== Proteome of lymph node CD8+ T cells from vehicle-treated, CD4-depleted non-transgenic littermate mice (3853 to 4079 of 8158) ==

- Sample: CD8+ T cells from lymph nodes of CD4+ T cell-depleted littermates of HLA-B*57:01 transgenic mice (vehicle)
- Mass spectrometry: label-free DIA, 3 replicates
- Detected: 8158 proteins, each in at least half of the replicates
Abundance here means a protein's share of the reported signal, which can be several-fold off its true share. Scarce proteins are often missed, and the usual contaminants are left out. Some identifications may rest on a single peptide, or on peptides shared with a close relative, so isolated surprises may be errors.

- Serine/threonine-protein phosphatase 2A 55 kDa regulatory subunit B delta isoform (Ppp2r2d) | 11 ppm
- Multivesicular body subunit 12A (Mvb12a) | 11 ppm
- HSPB1-associated protein 1 (Hspbap1) | 11 ppm
- ATPase MORC2A (Morc2a) | 11 ppm
- Complex I intermediate-associated protein 30, mitochondrial (Ndufaf1) | 11 ppm
- Probable JmjC domain-containing histone demethylation protein 2C (Jmjd1c) | 11 ppm
- TATA-box-binding protein (Tbp) | 11 ppm
- E3 ubiquitin-protein ligase TRIM65 (Trim65) | 11 ppm
- Actin-related protein 5 (Actr5) | 11 ppm
- Centriole and centriolar satellite protein OFD1 (Ofd1) | 11 ppm
- Conserved oligomeric Golgi complex subunit 3 (Cog3) | 11 ppm
- GRIP and coiled-coil domain-containing protein 1 (Gcc1) | 11 ppm
- Protein scribble homolog (Scrib) | 11 ppm
- Zinc finger and BTB domain-containing protein 7A (Zbtb7a) | 11 ppm
- Serine/threonine-protein kinase pim-2 (Pim2) | 11 ppm
- Major facilitator superfamily domain-containing protein 10 (Mfsd10) | 11 ppm
- M-phase phosphoprotein 8 (Mphosph8) | 11 ppm
- Protein diaphanous homolog 2 (Diaph2) | 11 ppm
- Histone-lysine N-methyltransferase EHMT1 (Ehmt1) | 11 ppm
- Zinc finger protein 740 (Znf740) | 11 ppm
- DNA-dependent protein kinase catalytic subunit (Prkdc) | 11 ppm
- GRAM domain-containing protein 4 (Gramd4) | 11 ppm
- Spartin (Spart) | 11 ppm
- SUZ RNA-binding domain-containing (Szrd1) | 11 ppm
- NLR family member X1 (Nlrx1) | 11 ppm
- FAD-dependent oxidoreductase domain-containing protein 1 (Foxred1) | 11 ppm
- Protein FAM3C (Fam3c) | 11 ppm
- Exportin-6 (Xpo6) | 11 ppm
- Phosphatidylinositol 4-kinase type 2-alpha (Pi4k2a) | 11 ppm
- Dehydrogenase/reductase SDR family member 7B (Dhrs7b) | 11 ppm
- Golgi phosphoprotein 3 (Golph3) | 11 ppm
- NFX1-type zinc finger-containing protein 1 (Znfx1) | 11 ppm
- Epimerase family protein SDR39U1 (Sdr39u1) | 11 ppm
- Sphingomyelin phosphodiesterase 2 (Smpd2) | 11 ppm
- Arginine-glutamic acid dipeptide repeats protein (Rere) | 11 ppm
- Small ribosomal subunit protein mS26 (Mrps26) | 11 ppm
- [Pyruvate dehydrogenase [acetyl-transferring]]-phosphatase 1, mitochondrial (Pdp1) | 11 ppm
- AT-rich interactive domain-containing protein 4A (Arid4a) | 11 ppm
- Quinone oxidoreductase-like protein 1 (Cryzl1) | 11 ppm
- Trafficking protein particle complex subunit 11 (Trappc11) | 11 ppm
- Ceramide synthase 5 (Cers5) | 11 ppm
- Retinol dehydrogenase 12 (Rdh12) | 11 ppm
- Mitochondrial tRNA-specific 2-thiouridylase 1 (Trmu) | 11 ppm
- Microsomal glutathione S-transferase 1 (Mgst1) | 11 ppm
- Regulator of G-protein signaling 3 (Rgs3) | 11 ppm
- Zinc finger CCCH domain-containing protein 13 (Zc3h13) | 11 ppm
- Thioredoxin-related transmembrane protein 2 (Tmx2) | 11 ppm
- Signal peptidase complex subunit 3 (Spcs3) | 11 ppm
- TNF receptor-associated factor 5 (Traf5) | 11 ppm
- U6 snRNA (guanine-N(2))-methyltransferase THUMPD2 (Thumpd2) | 11 ppm
- Transcription initiation factor TFIID subunit 6 (Taf6) | 11 ppm
- TAF5-like RNA polymerase II p300/CBP-associated factor-associated factor 65 kDa subunit 5L (Taf5l) | 11 ppm
- DNA repair protein REV1 (Rev1) | 11 ppm
- FAST kinase domain-containing protein 5, mitochondrial (Fastkd5) | 11 ppm
- Nuclear factor related to kappa-B-binding protein (Nfrkb) | 11 ppm
- Histone deacetylase 3 (Hdac3) | 11 ppm
- Ribosome quality control complex subunit NEMF (Nemf) | 11 ppm
- N-lysine methyltransferase SETD6 (Setd6) | 11 ppm
- Serum response factor (Srf) | 11 ppm
- CWF19-like protein 2 (Cwf19l2) | 11 ppm
- Semaphorin-4B (Sema4b) | 11 ppm
- Autophagy-related protein 9A (Atg9a) | 11 ppm
- Baculoviral IAP repeat-containing protein 1a (Naip1) | 11 ppm
- Coiled-coil domain-containing protein 6 (Ccdc6) | 11 ppm
- Metallophosphoesterase 1 (Mppe1) | 11 ppm
- Mitogen-activated protein kinase kinase kinase 7 (Map3k7) | 11 ppm
- ADP-ribosylation factor-like protein 6-interacting protein 4 (Arl6ip4) | 11 ppm
- tRNA (adenine(58)-N(1))-methyltransferase catalytic subunit TRMT61A (Trmt61a) | 11 ppm
- MAP kinase-activated protein kinase 2 (Mapkapk2) | 11 ppm
- Transcription elongation factor 1 homolog (Elof1) | 11 ppm
- 5'-3' exonuclease PLD4 (Pld4) | 11 ppm
- ATP-binding cassette sub-family D member 3 (Abcd3) | 11 ppm
- COMM domain-containing protein 4 (Commd4) | 11 ppm
- Integrator complex subunit 7 (Ints7) | 11 ppm
- Protein MON2 homolog (Mon2) | 11 ppm
- Kinesin light chain 4 (Klc4) | 11 ppm
- Protein LZIC (Lzic) | 11 ppm
- E3 ubiquitin-protein ligase MARCHF5 (Marchf5) | 11 ppm
- Oxidoreductase NAD-binding domain-containing protein 1 (Oxnad1) | 11 ppm
- CXXC motif containing zinc binding protein (Czib) | 11 ppm
- Splicing factor Cactin (Cactin) | 11 ppm
- N-alpha-acetyltransferase 10 (Naa10) | 11 ppm
- mRNA-decapping enzyme 1A (Dcp1a) | 11 ppm
- Interferon-gamma-inducible GTPase 10 (Gm12250) | 11 ppm
- Vitamin K epoxide reductase complex subunit 1-like protein 1 (Vkorc1l1) | 11 ppm
- Galactose mutarotase (Galm) | 11 ppm
- Histone deacetylase 7 (Hdac7) | 11 ppm
- Proline-rich AKT1 substrate 1 (Akt1s1) | 11 ppm
- Charged multivesicular body protein 2a (Chmp2a) | 11 ppm
- RAB7A-interacting MON1-CCZ1 complex subunit 1 (Rimoc1) | 11 ppm
- CST complex subunit TEN1 (Ten1) | 11 ppm
- GRB10-interacting GYF protein 1 (Gigyf1) | 11 ppm
- DNA repair protein SWI5 homolog (Swi5) | 11 ppm
- Cysteine-rich protein 2 (Crip2) | 11 ppm
- AP-3 complex subunit sigma-1 (Ap3s1) | 11 ppm
- Phospholipase A and acyltransferase 3 (Plaat3) | 11 ppm
- Protein CASC3 (Casc3) | 11 ppm
- NADPH-dependent 3-demethoxyubiquinone 3-hydroxylase, mitochondrial (Coq7) | 11 ppm
- BLOC-2 complex member HPS5 (Hps5) | 11 ppm
- Protein CMSS1 (Cmss1) | 11 ppm
- Origin recognition complex subunit 5 (Orc5) | 11 ppm
- E3 ubiquitin ligase TRAF3IP2 (Traf3ip2) | 11 ppm
- Exocyst complex component 1 (Exoc1) | 11 ppm
- Polyhomeotic-like protein 2 (Phc2) | 11 ppm
- Conserved oligomeric Golgi complex subunit 4 (Cog4) | 11 ppm
- Titin (Ttn) | 11 ppm
- Twinfilin-1 (Twf1) | 11 ppm
- XIAP-associated factor 1 (Xaf1) | 11 ppm
- Oxysterol-binding protein-related protein 11 (Osbpl11) | 11 ppm
- Protein PAT1 homolog 1 (Patl1) | 11 ppm
- Endoplasmic reticulum-Golgi intermediate compartment protein 2 (Ergic2) | 11 ppm
- Histone-lysine N-methyltransferase NSD3 (Nsd3) | 11 ppm
- Huntingtin-interacting protein 1-related protein (Hip1r) | 11 ppm
- Bromodomain-containing protein 9 (Brd9) | 11 ppm
- Putative ribosome-binding factor A, mitochondrial (Rbfa) | 11 ppm
- Synaptophysin-like protein 1 (Sypl1) | 11 ppm
- Histone-lysine N-methyltransferase 2B (Kmt2b) | 11 ppm
- Centrosomal protein of 152 kDa (Cep152) | 11 ppm
- STE20-related kinase adapter protein alpha (Strada) | 11 ppm
- Mapk-regulated corepressor-interacting protein 1 (Mcrip1) | 11 ppm
- N-lysine methyltransferase KMT5A (Kmt5a) | 11 ppm
- Splicing factor C9orf78 homolog (Q3TQI7) | 11 ppm
- Germinal-center associated nuclear protein (Mcm3ap) | 11 ppm
- Heat shock factor protein 1 (Hsf1) | 11 ppm
- Protein HIDE1 (Hide1) | 11 ppm
- Catechol O-methyltransferase domain-containing protein 1 (Comtd1) | 11 ppm
- Protein-glutamine gamma-glutamyltransferase 2 (Tgm2) | 11 ppm
- Immunoglobulin heavy constant gamma 2B (Ighg2b) | 11 ppm
- Small ubiquitin-related modifier 1 (Sumo1) | 11 ppm
- Protein mono-ADP-ribosyltransferase PARP10 (Parp10) | 11 ppm
- Transmembrane protein 186 (Tmem186) | 11 ppm
- G-protein coupled receptor 68 (Gpr68) | 11 ppm
- Protein phosphatase 1 regulatory subunit 21 (Ppp1r21) | 11 ppm
- Zinc finger protein 687 (Znf687) | 11 ppm
- Protein O-glucosyltransferase 1 (Poglut1) | 11 ppm
- Lysosome-associated membrane glycoprotein 2 (Lamp2) | 11 ppm
- G patch domain-containing protein 8 (Gpatch8) | 11 ppm
- E3 ubiquitin-protein ligase ZNF598 (Znf598) | 11 ppm
- Tetratricopeptide repeat protein 14 (Ttc14) | 11 ppm
- GDP-fucose protein O-fucosyltransferase 2 (Pofut2) | 11 ppm
- Bifunctional 3'-5' exonuclease/ATP-dependent helicase WRN (Wrn) | 11 ppm
- Ubiquinone biosynthesis O-methyltransferase, mitochondrial (Coq3) | 11 ppm
- Adenylyltransferase and sulfurtransferase MOCS3 (Mocs3) | 11 ppm
- Ig heavy chain V region 1-62-3 (Ighv1-62-3/Ighv1-72) | 11 ppm
- DNA polymerase delta subunit 4 (Pold4) | 11 ppm
- Ribosome-releasing factor 2, mitochondrial (Gfm2) | 11 ppm
- Transferrin receptor protein 1 (Tfrc) | 11 ppm
- Thioredoxin-related transmembrane protein 1 (Tmx1) | 11 ppm
- SOSS complex subunit C (Inip) | 11 ppm
- Protein Wiz (Wiz) | 11 ppm
- Thymidine kinase 2, mitochondrial (Tk2) | 11 ppm
- Dihydroxyacetone phosphate acyltransferase (Gnpat) | 11 ppm
- Forkhead box protein K2 (Foxk2) | 11 ppm
- Tetratricopeptide repeat protein 39B (Ttc39b) | 11 ppm
- Exostosin-2 (Ext2) | 11 ppm
- Ubiquitin conjugation factor E4 A (Ube4a) | 11 ppm
- Poly(ADP-ribose) glycohydrolase (Parg) | 11 ppm
- Ubiquitin-associated protein 1 (Ubap1) | 11 ppm
- Glucose-induced degradation protein 4 homolog (Gid4) | 11 ppm
- Protein Aster-A (Gramd1a) | 11 ppm
- Nitric oxide-associated protein 1 (Noa1) | 11 ppm
- Cyclin-dependent kinase 4 inhibitor C (Cdkn2c) | 11 ppm
- Retinol dehydrogenase 11 (Rdh11) | 11 ppm
- General transcription factor IIH subunit 1 (Gtf2h1) | 11 ppm
- RNA-binding protein 33 (Rbm33) | 11 ppm
- Retinoic acid-induced protein 1 (Rai1) | 11 ppm
- Ceramide glucosyltransferase (Ugcg) | 11 ppm
- 1-phosphatidylinositol 4,5-bisphosphate phosphodiesterase beta-3 (Plcb3) | 11 ppm
- Inositol 1,4,5-trisphosphate receptor-interacting protein (Itprip) | 11 ppm
- Splicing factor YJU2 (Yju2) | 11 ppm
- Alpha-aminoadipic semialdehyde dehydrogenase (Aldh7a1) | 11 ppm
- Small G protein signaling modulator 3 (Sgsm3) | 11 ppm
- Serine/threonine-protein phosphatase 4 regulatory subunit 2 (Ppp4r2) | 11 ppm
- Tubulin beta-2B chain (Tubb2b) | 11 ppm
- Segment polarity protein dishevelled homolog DVL-2 (Dvl2) | 11 ppm
- Mothers against decapentaplegic homolog 2 (Smad2) | 11 ppm
- tRNA-specific adenosine deaminase 1 (Adat1) | 11 ppm
- Rab-like protein 6 (Rabl6) | 11 ppm
- HAUS augmin-like complex subunit 5 (Haus5) | 11 ppm
- Gephyrin (Gphn) | 11 ppm
- Reticulophagy regulator 2 (Retreg2) | 11 ppm
- WASH complex subunit 2 (Washc2) | 10 ppm
- Transcription initiation factor TFIID subunit 13 (Taf13) | 10 ppm
- Aprataxin and PNK-like factor (Aplf) | 10 ppm
- Migration and invasion-inhibitory protein (Miip) | 10 ppm
- CREB-regulated transcription coactivator 1 (Crtc1) | 10 ppm
- Decapping and exoribonuclease protein (Dxo) | 10 ppm
- Tumor necrosis factor receptor superfamily member 13C (Tnfrsf13c) | 10 ppm
- Sodium channel modifier 1 (Scnm1) | 10 ppm
- Rab3 GTPase-activating protein non-catalytic subunit (Rab3gap2) | 10 ppm
- Little elongation complex subunit 1 (Ice1) | 10 ppm
- Small ribosomal subunit protein uS3m (Mrps24) | 10 ppm
- Transcriptional adapter 1 (Tada1) | 10 ppm
- Twinkle mtDNA helicase (Twnk) | 10 ppm
- Lysine-specific histone demethylase 1B (Kdm1b) | 10 ppm
- GPI-anchor transamidase component GPAA1 (Gpaa1) | 10 ppm
- Ral GTPase-activating protein subunit alpha-1 (Ralgapa1) | 10 ppm
- Tryptase beta-2 (Tpsb2) | 10 ppm
- Anaphase-promoting complex subunit 1 (Anapc1) | 10 ppm
- Sterile alpha motif domain-containing protein 1 (Samd1) | 10 ppm
- Anaphase-promoting complex subunit 10 (Anapc10) | 10 ppm
- Pericentriolar material 1 protein (Pcm1) | 10 ppm
- Structural maintenance of chromosomes protein 2 (Smc2) | 10 ppm
- Zinc finger protein 24 (Znf24) | 10 ppm
- Histone acetyltransferase KAT2A (Kat2a) | 10 ppm
- Interleukin-7 receptor subunit alpha (Il7r) | 10 ppm
- Gamma-tubulin complex component 4 (Tubgcp4) | 10 ppm
- G patch domain-containing protein 1 (Gpatch1) | 10 ppm
- Adenylate cyclase type 7 (Adcy7) | 10 ppm
- NAD-dependent protein deacylase sirtuin-5, mitochondrial (Sirt5) | 10 ppm
- ER membrane protein complex subunit 5 (Mmgt1) | 10 ppm
- Antithrombin-III (Serpinc1) | 10 ppm
- CCR4-NOT transcription complex subunit 7 (Cnot7) | 10 ppm
- Putative ATP-dependent RNA helicase DHX57 (Dhx57) | 10 ppm
- Sec1 family domain-containing protein 2 (Scfd2) | 10 ppm
- DnaJ homolog subfamily C member 24 (Dnajc24) | 10 ppm
- Copper chaperone for superoxide dismutase (Ccs) | 10 ppm
- Filamin A-interacting protein 1-like (Filip1l) | 10 ppm
- General transcription factor IIE subunit 1 (Gtf2e1) | 10 ppm
- Histone-lysine N-methyltransferase SETD7 (Setd7) | 10 ppm
- Helicase ARIP4 (Rad54l2) | 10 ppm
- Large ribosomal subunit protein mL50 (Mrpl50) | 10 ppm
- Transmembrane protein 65 (Tmem65) | 10 ppm
- Protein DOP1B (Dop1b) | 10 ppm
- Protein lin-7 homolog C (Lin7c) | 10 ppm
- Phosphorylated adapter RNA export protein (Phax) | 10 ppm
- Protein NLRC5 (Nlrc5) | 10 ppm